Title: ABC transporter ATP-binding protein YtrE (ytrE) in Bacillus subtilis

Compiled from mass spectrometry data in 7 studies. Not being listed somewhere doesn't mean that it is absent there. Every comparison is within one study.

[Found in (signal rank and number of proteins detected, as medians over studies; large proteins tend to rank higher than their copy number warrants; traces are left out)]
- pellicle biofilm | #1100 of 2500 (1 study)
- cultured cells | #970 of 1700 (6 studies, 640 to 1500)

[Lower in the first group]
- Bacillus subtilis PY79 cells with clean deletion of rsbRA-rsbS and all other stressosome components | 3% ethanol (60 min) vs untreated, in stressosome deletion strain | 1.6× (n=3)
- Bacillus subtilis PY79 cells with stop codons in rsbRA and rsbS and deletion of other stressosome components | 3% ethanol (60 min) vs untreated, in rsbRA/rsbS stop-codon strain | 1.6× (n=3)
- Bacillus subtilis 168 cells grown in LB | transition phase vs late exponential phase, wild type | 1.8× (n=4)
- Bacillus subtilis 168 cells grown in LB | ymcA deletion vs wild type, late exponential phase | 1.7× (n=4)